**Rattus norvegicus Akap4, A-kinase anchor protein 4**

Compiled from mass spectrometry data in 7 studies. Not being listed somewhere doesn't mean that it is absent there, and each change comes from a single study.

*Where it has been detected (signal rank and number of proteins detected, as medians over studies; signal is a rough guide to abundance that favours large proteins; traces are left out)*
- testis | #150 of 3000 (4 studies, 77 to 540)
- lung | #960 of 5100 (1 study)
- spermatids | #1600 of 4200 (1 study)
- kidney | #1700 of 4000 (2 studies, 1200 to 2200)
- urine | #1300 of 1900 (1 study)
- spermatocytes | #2500 of 4300 (1 study)

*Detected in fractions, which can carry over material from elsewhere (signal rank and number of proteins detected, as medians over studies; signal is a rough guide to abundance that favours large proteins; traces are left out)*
- spermatids, manchette | #5 of 1700 (1 study)

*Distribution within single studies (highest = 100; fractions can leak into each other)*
- testis 100, kidney 14, spleen 1
- lung 100, testis 60, kidney 24

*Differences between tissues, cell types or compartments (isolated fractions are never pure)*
- Rattus norvegicus | lung vs kidney | 3.9-fold higher (n=4)
- Rattus norvegicus | testis vs kidney | 2.6-fold higher (n=4)